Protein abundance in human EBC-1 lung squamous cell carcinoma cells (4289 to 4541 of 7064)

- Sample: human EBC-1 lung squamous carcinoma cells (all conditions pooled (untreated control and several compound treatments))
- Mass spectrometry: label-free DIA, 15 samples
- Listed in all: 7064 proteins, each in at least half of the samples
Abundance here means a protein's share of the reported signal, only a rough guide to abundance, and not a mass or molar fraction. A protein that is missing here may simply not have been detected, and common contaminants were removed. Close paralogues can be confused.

| gene | description | amount (ppm) |
| --- | --- | --- |
| CDC34 | Ubiquitin-conjugating enzyme E2 R1 | 30 |
| SIRT5 | NAD-dependent protein deacylase sirtuin-5, mitochondrial | 30 |
| CCDC88C | Protein Daple | 30 |
| WAC | WW domain-containing adapter protein with coiled-coil | 30 |
| JAGN1 | Protein jagunal homolog 1 | 30 |
| UIMC1 | BRCA1-A complex subunit RAP80 | 30 |
| HNMT | Histamine N-methyltransferase | 30 |
| YJU2 | Splicing factor YJU2 | 30 |
| UPF2 | Regulator of nonsense transcripts 2 | 30 |
| RDH10 | Retinol dehydrogenase 10 | 29 |
| SLC35A3 | UDP-N-acetylglucosamine transporter | 29 |
| COMMD1 | COMM domain-containing protein 1 | 29 |
| IMPACT | Protein IMPACT | 29 |
| ASCC1 | Activating signal cointegrator 1 complex subunit 1 | 29 |
| CKB | Creatine kinase B-type | 29 |
| INTS3 | Integrator complex subunit 3 | 29 |
| MYL6B | Myosin light chain 6B | 29 |
| METTL16 | RNA N(6)-adenosine-methyltransferase METTL16 | 29 |
| PPOX | Protoporphyrinogen oxidase | 29 |
| PCSK9 | Proprotein convertase subtilisin/kexin type 9 | 29 |
| PEX5 | Peroxisomal targeting signal 1 receptor | 29 |
| TRAPPC1 | Trafficking protein particle complex subunit 1 | 29 |
| B4DQ43 | cDNA FLJ59378, highly similar to Brain-specific angiogenesis inhibitor1-associated protein 2 | 29 |
| MED29 | Mediator of RNA polymerase II transcription subunit 29 | 29 |
| NTHL1 | Endonuclease III-like protein 1 | 29 |
| NUP42 | Nucleoporin NUP42 | 29 |
| TADA3 | Transcriptional adapter 3 | 29 |
| RILPL2 | RILP-like protein 2 | 29 |
| ANAPC10 | Anaphase-promoting complex subunit 10 | 29 |
| RIPOR1 | Rho family-interacting cell polarization regulator 1 | 29 |
| TTC4 | Tetratricopeptide repeat protein 4 | 29 |
| MAP7D3 | MAP7 domain-containing protein 3 | 29 |
| CHAF1B | Chromatin assembly factor 1 subunit B | 29 |
| CHMP7 | Charged multivesicular body protein 7 | 29 |
| INTS4 | Integrator complex subunit 4 | 29 |
| FNDC3B | Fibronectin type III domain-containing protein 3B | 29 |
| ATF6B | Cyclic AMP-dependent transcription factor ATF-6 beta | 29 |
| RXRB | Retinoic acid receptor RXR-beta | 29 |
| CIAO2A | Cytosolic iron-sulfur assembly component 2A | 29 |
| MIDEAS | Mitotic deacetylase-associated SANT domain protein | 29 |
| GTF2H5 | General transcription factor IIH subunit 5 | 29 |
| SIN3B | Paired amphipathic helix protein Sin3b | 29 |
| SULF2 | Extracellular sulfatase Sulf-2 | 29 |
| CNOT7 | CCR4-NOT transcription complex subunit 7 | 29 |
| NDOR1 | NADPH-dependent diflavin oxidoreductase 1 | 29 |
| MON1B | Vacuolar fusion protein MON1 homolog B | 29 |
| MGA | MAX gene-associated protein | 29 |
| CLDN4 | Claudin-4 | 29 |
| PSMB10 | Proteasome subunit beta type-10 | 29 |
| ORC2 | Origin recognition complex subunit 2 | 29 |
| TAPBPL | Tapasin-related protein | 29 |
| PLAUR | Urokinase plasminogen activator surface receptor | 29 |
| POMK | Protein O-mannose kinase | 29 |
| CLP1 | Polyribonucleotide 5'-hydroxyl-kinase Clp1 | 29 |
| OSTC | Oligosaccharyltransferase complex subunit OSTC | 29 |
| NADK2 | NAD kinase 2, mitochondrial | 29 |
| INTS10 | Integrator complex subunit 10 | 29 |
| MKRN2 | E3 ubiquitin-protein ligase makorin-2 | 29 |
| IFITM3 | Interferon-induced transmembrane protein 3 | 29 |
| SLC7A6OS | Probable RNA polymerase II nuclear localization protein SLC7A6OS | 29 |
| NEK6 | Serine/threonine-protein kinase Nek6 | 29 |
| RECQL4 | ATP-dependent DNA helicase Q4 | 29 |
| GTPBP8 | GTP-binding protein 8 | 29 |
| IFIT1 | Antiviral innate immune response effector IFIT1 | 29 |
| PLEKHF2 | Pleckstrin homology domain-containing family F member 2 | 29 |
| VMA22 | Vacuolar ATPase assembly protein VMA22 | 29 |
| COG3 | Conserved oligomeric Golgi complex subunit 3 | 29 |
| GORASP1 | Golgi reassembly-stacking protein 1 | 29 |
| TAF12 | Transcription initiation factor TFIID subunit 12 | 29 |
| MEX3D | RNA-binding protein MEX3D | 29 |
| DDX12P | Putative ATP-dependent DNA helicase DDX12 | 29 |
| RHPN2 | Rhophilin-2 | 29 |
| ILVBL | 2-hydroxyacyl-CoA lyase 2 | 29 |
| FNBP1 | Formin-binding protein 1 | 29 |
| NHEJ1 | Non-homologous end-joining factor 1 | 29 |
| BRCC3 | Lys-63-specific deubiquitinase BRCC36 | 29 |
| MRPS26 | Small ribosomal subunit protein mS26 | 29 |
| PTER | N-acetyltaurine hydrolase | 29 |
| ZNHIT2 | Zinc finger HIT domain-containing protein 2 | 29 |
| SDR39U1 | Epimerase family protein SDR39U1 | 29 |
| CLCN3 | H(+)/Cl(-) exchange transporter 3 | 29 |
| RSRC2 | Arginine/serine-rich coiled-coil protein 2 | 29 |
| ZNF8 | Zinc finger protein 8 | 29 |
| SYS1 | Protein SYS1 homolog | 29 |
| NRF1 | Nuclear respiratory factor 1 | 29 |
| MTA3 | Metastasis-associated protein MTA3 | 29 |
| GUSB | Beta-glucuronidase | 29 |
| PPP2R5E | Serine/threonine-protein phosphatase 2A 56 kDa regulatory subunit epsilon isoform | 29 |
| NCK2 | Cytoplasmic protein NCK2 | 29 |
| PDCD2 | Programmed cell death protein 2 | 29 |
| GID8 | Glucose-induced degradation protein 8 homolog | 29 |
| MTX3 | Metaxin-3 | 29 |
| NUB1 | NEDD8 ultimate buster 1 | 29 |
| RRAGC | Ras-related GTP-binding protein C | 29 |
| VPS45 | Vacuolar protein sorting-associated protein 45 | 29 |
| ZGPAT | Zinc finger CCCH-type with G patch domain-containing protein | 29 |
| PPP1R12C | Protein phosphatase 1 regulatory subunit 12C | 29 |
| CEBPD | CCAAT/enhancer-binding protein delta | 29 |
| ABCB7 | Iron-sulfur clusters transporter ABCB7, mitochondrial | 29 |
| HSPA13 | Heat shock 70 kDa protein 13 | 28 |
| TAB1 | TGF-beta-activated kinase 1 and MAP3K7-binding protein 1 | 28 |
| C5orf24 | UPF0461 protein C5orf24 | 28 |
| TNFAIP8 | Tumor necrosis factor alpha-induced protein 8 | 28 |
| DHX8 | ATP-dependent RNA helicase DHX8 | 28 |
| KIF22 | Kinesin-like protein KIF22 | 28 |
| PDIA5 | Protein disulfide-isomerase A5 | 28 |
| CAPS | Calcyphosin | 28 |
| KDELR1 | ER lumen protein-retaining receptor 1 | 28 |
| EIF4ENIF1 | Eukaryotic translation initiation factor 4E transporter | 28 |
| AAR2 | Protein AAR2 homolog | 28 |
| FCF1 | rRNA-processing protein FCF1 homolog | 28 |
| NF2 | Merlin | 28 |
| CLDND1 | Claudin domain-containing protein 1 | 28 |
| PEX6 | Peroxisomal ATPase PEX6 | 28 |
| TAF9 | Transcription initiation factor TFIID subunit 9 | 28 |
| SH3BP1 | SH3 domain-binding protein 1 | 28 |
| ARHGEF7 | Rho guanine nucleotide exchange factor 7 | 28 |
| FDX1 | Adrenodoxin, mitochondrial | 28 |
| DESI1 | Desumoylating isopeptidase 1 | 28 |
| BCL7B | B-cell CLL/lymphoma 7 protein family member B | 28 |
| DAGLB | Diacylglycerol lipase-beta | 28 |
| SMG8 | Nonsense-mediated mRNA decay factor SMG8 | 28 |
| ATG7 | Ubiquitin-like modifier-activating enzyme ATG7 | 28 |
| ARHGAP27 | Rho GTPase-activating protein 27 | 28 |
| ERI1 | 3'-5' exoribonuclease 1 | 28 |
| SC5D | Lathosterol oxidase | 28 |
| INTS12 | Integrator complex subunit 12 | 28 |
| HMCES | Abasic site processing protein HMCES | 28 |
| BORCS5 | BLOC-1-related complex subunit 5 | 28 |
| CXADR | Coxsackievirus and adenovirus receptor | 28 |
| NIPA1 | Magnesium transporter NIPA1 | 28 |
| CD109 | CD109 antigen | 28 |
| UCK1 | Uridine-cytidine kinase 1 | 28 |
| RBCK1 | RanBP-type and C3HC4-type zinc finger-containing protein 1 | 28 |
| RABGGTB | Geranylgeranyl transferase type-2 subunit beta | 28 |
| WARS2 | Tryptophan--tRNA ligase, mitochondrial | 28 |
| GALNS | N-acetylgalactosamine-6-sulfatase | 28 |
| FAM3A | Protein FAM3A | 28 |
| BAZ2A | Bromodomain adjacent to zinc finger domain protein 2A | 28 |
| YRDC | Threonylcarbamoyl-AMP synthase | 28 |
| RRAS2 | Ras-related protein R-Ras2 | 28 |
| TBC1D2B | TBC1 domain family member 2B | 28 |
| MED1 | Mediator of RNA polymerase II transcription subunit 1 | 28 |
| SH3PXD2B | SH3 and PX domain-containing protein 2B | 28 |
| ANKMY2 | Ankyrin repeat and MYND domain-containing protein 2 | 28 |
| ADAM17 | Disintegrin and metalloproteinase domain-containing protein 17 | 28 |
| K7EQZ3 | BPTI/Kunitz inhibitor domain-containing protein | 28 |
| XPC | DNA repair protein complementing XP-C cells | 28 |
| ZNF346 | Zinc finger protein 346 | 28 |
| FUCA1 | Tissue alpha-L-fucosidase | 28 |
| RPS19BP1 | Active regulator of SIRT1 | 28 |
| LBH | Protein LBH | 28 |
| ASL | Argininosuccinate lyase | 28 |
| CEP250 | Centrosome-associated protein CEP250 | 28 |
| ERCC6 | DNA excision repair protein ERCC-6 | 28 |
| NBAS | NBAS subunit of NRZ tethering complex | 28 |
| DVL1 | Segment polarity protein dishevelled homolog DVL-1 | 28 |
| TCAF1 | TRPM8 channel-associated factor 1 | 28 |
| COG4 | Conserved oligomeric Golgi complex subunit 4 | 28 |
| BOD1 | Biorientation of chromosomes in cell division protein 1 | 28 |
| TIMM17B | Mitochondrial import inner membrane translocase subunit Tim17-B | 28 |
| THBD | Thrombomodulin | 28 |
| GOLPH3 | Golgi phosphoprotein 3 | 28 |
| GATAD1 | GATA zinc finger domain-containing protein 1 | 28 |
| POLR3C | DNA-directed RNA polymerase III subunit RPC3 | 28 |
| SCLY | Selenocysteine lyase | 28 |
| EPHB2 | Ephrin type-B receptor 2 | 28 |
| TEX264 | Testis-expressed protein 264 | 28 |
| CYB561 | Transmembrane ascorbate-dependent reductase CYB561 | 28 |
| ATF1 | Cyclic AMP-dependent transcription factor ATF-1 | 28 |
| ELP3 | Elongator complex protein 3 | 28 |
| RIPK2 | Receptor-interacting serine/threonine-protein kinase 2 | 28 |
| STX10 | Syntaxin-10 | 28 |
| QNG1 | Queuosine 5'-phosphate N-glycosylase/hydrolase | 28 |
| SOD3 | Extracellular superoxide dismutase [Cu-Zn] | 28 |
| MRPL10 | Large ribosomal subunit protein uL10m | 28 |
| PLPP2 | Phospholipid phosphatase 2 | 28 |
| RALGAPB | Ral GTPase-activating protein subunit beta | 28 |
| EXOC8 | Exocyst complex component 8 | 28 |
| NAA40 | N-alpha-acetyltransferase 40 | 28 |
| BRD8 | Bromodomain-containing protein 8 | 28 |
| POLE4 | DNA polymerase epsilon subunit 4 | 28 |
| CASC3 | Protein CASC3 | 28 |
| FNTA | Protein farnesyltransferase/geranylgeranyltransferase type-1 subunit alpha | 28 |
| SLC12A2 | Solute carrier family 12 member 2 | 28 |
| FAM91A1 | Protein FAM91A1 | 28 |
| GDF15 | Growth/differentiation factor 15 | 28 |
| BCAR3 | Breast cancer anti-estrogen resistance protein 3 | 28 |
| ANKFY1 | Rabankyrin-5 | 28 |
| SNAPIN | SNARE-associated protein Snapin | 28 |
| AURKB | Aurora kinase B | 27 |
| TIMELESS | Protein timeless homolog | 27 |
| SLC25A40 | Mitochondrial glutathione transporter SLC25A40 | 27 |
| NUP188 | Nucleoporin NUP188 | 27 |
| S100A14 | Protein S100-A14 | 27 |
| PIK3R4 | Phosphoinositide 3-kinase regulatory subunit 4 | 27 |
| NUDT15 | Nucleotide triphosphate diphosphatase NUDT15 | 27 |
| POM121 | Nuclear envelope pore membrane protein POM 121 | 27 |
| UBE2F | NEDD8-conjugating enzyme UBE2F | 27 |
| STAT6 | Signal transducer and activator of transcription 6 | 27 |
| TELO2 | Telomere length regulation protein TEL2 homolog | 27 |
| ECI2 | Enoyl-CoA delta isomerase 2 | 27 |
| VGLL4 | Transcription cofactor vestigial-like protein 4 | 27 |
| STX16 | Syntaxin-16 | 27 |
| ZC3H7B | Zinc finger CCCH domain-containing protein 7B | 27 |
| PDE4DIP | Myomegalin | 27 |
| ENOSF1 | Mitochondrial enolase superfamily member 1 | 27 |
| AKT2 | RAC-beta serine/threonine-protein kinase | 27 |
| GAMT | Guanidinoacetate N-methyltransferase | 27 |
| TOP2B | DNA topoisomerase 2-beta | 27 |
| NCOR1 | Nuclear receptor corepressor 1 | 27 |
| EMSY | BRCA2-interacting transcriptional repressor EMSY | 27 |
| ERCC1 | DNA excision repair protein ERCC-1 | 27 |
| TMX4 | Thioredoxin-related transmembrane protein 4 | 27 |
| AGTRAP | Type-1 angiotensin II receptor-associated protein | 27 |
| AUH | Methylglutaconyl-CoA hydratase, mitochondrial | 27 |
| CEP55 | Centrosomal protein of 55 kDa | 27 |
| MARK3 | MAP/microtubule affinity-regulating kinase 3 | 27 |
| PHKB | Phosphorylase b kinase regulatory subunit beta | 27 |
| TRMT1 | tRNA (guanine(26)-N(2))-dimethyltransferase | 27 |
| RABEP1 | Rab GTPase-binding effector protein 1 | 27 |
| COX11 | Cytochrome c oxidase assembly protein COX11, mitochondrial | 27 |
| SMC5 | Structural maintenance of chromosomes protein 5 | 27 |
| PARS2 | Probable proline--tRNA ligase, mitochondrial | 27 |
| AFF4 | AF4/FMR2 family member 4 | 27 |
| SMARCD1 | SWI/SNF-related matrix-associated actin-dependent regulator of chromatin subfamily D member 1 | 27 |
| VPS13A | Intermembrane lipid transfer protein VPS13A | 27 |
| L3MBTL2 | Lethal(3)malignant brain tumor-like protein 2 | 27 |
| TBC1D9B | TBC1 domain family member 9B | 27 |
| CNOT6L | CCR4-NOT transcription complex subunit 6-like | 27 |
| SMG9 | Nonsense-mediated mRNA decay factor SMG9 | 27 |
| GABARAPL1 | Gamma-aminobutyric acid receptor-associated protein-like 1 | 27 |
| POLR1B | DNA-directed RNA polymerase I subunit RPA2 | 27 |
| FIGNL1 | Fidgetin-like protein 1 | 27 |
| SNX17 | Sorting nexin-17 | 27 |
| GPD1L | Glycerol-3-phosphate dehydrogenase 1-like protein | 27 |
| ASCC3 | Activating signal cointegrator 1 complex subunit 3 | 27 |
| NIF3L1 | NIF3-like protein 1 | 27 |
| LYRM2 | LYR motif-containing protein 2 | 27 |
| ELMO3 | Engulfment and cell motility protein 3 | 27 |
| CTU2 | Cytoplasmic tRNA 2-thiolation protein 2 | 27 |
| CIB1 | Calcium and integrin-binding protein 1 | 27 |
| STXBP3 | Syntaxin-binding protein 3 | 27 |
| FEM1B | Protein fem-1 homolog B | 27 |
| HEATR3 | HEAT repeat-containing protein 3 | 27 |
| TTC19 | Tetratricopeptide repeat protein 19, mitochondrial | 27 |
| SIKE1 | Suppressor of IKBKE 1 | 27 |
| ELP5 | Elongator complex protein 5 | 27 |
| TMEM201 | Transmembrane protein 201 | 27 |
| DAAM1 | Disheveled-associated activator of morphogenesis 1 | 27 |
| KTI12 | Protein KTI12 homolog | 27 |
| AP2S1 | AP-2 complex subunit sigma | 27 |
| TAOK1 | Serine/threonine-protein kinase TAO1 | 27 |